Os01g0160100 – pyruvate decarboxylase, Oryza sativa

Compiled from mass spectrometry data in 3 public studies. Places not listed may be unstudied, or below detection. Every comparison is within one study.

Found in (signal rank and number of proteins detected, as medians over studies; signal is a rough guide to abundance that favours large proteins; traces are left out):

* seed: #1300 of 6000 (1 study)
* leaf: #2800 of 7000 (2 studies, 2700 to 2800)
* seedling: #2400 of 4200 (1 study)

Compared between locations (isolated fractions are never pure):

* seed vs leaf [Oryza sativa]: 2.5× higher (n=3)